== Toxoplasma gondii TGGT1_290200 (NAD/NADP octopine/nopaline dehydrogenase, alpha-helical domain-containing protein) ==

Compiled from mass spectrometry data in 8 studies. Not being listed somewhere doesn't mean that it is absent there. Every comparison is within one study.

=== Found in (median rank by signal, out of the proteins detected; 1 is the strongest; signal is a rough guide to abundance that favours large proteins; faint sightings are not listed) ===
cultured cells  #190 of 2600 (1 study)
tachyzoites  #270 of 4400 (3 studies, 250 to 310)

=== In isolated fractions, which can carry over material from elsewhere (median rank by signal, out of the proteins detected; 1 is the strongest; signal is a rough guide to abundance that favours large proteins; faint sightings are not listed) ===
tachyzoites, vesicle-depleted supernatant  #130 of 510 (1 study)
tachyzoites, cytoskeleton  #260 of 980 (1 study)

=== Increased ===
cultured human cells; Toxoplasma gondii infection vs uninfected: quantified only in infected (n=6)

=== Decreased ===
Toxoplasma gondii GT1 tachyzoites purified from infected human foreskin fibroblast cultures; iron depletion (deferoxamine) vs control: 1.7x (n=3)

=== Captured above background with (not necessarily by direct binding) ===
anti-HA immunoprecipitations from Toxoplasma gondii tachyzoites; SDHB-HA pull-down vs QCR2-HA pull-down: quantified only in SDHB-HA IP (n=4)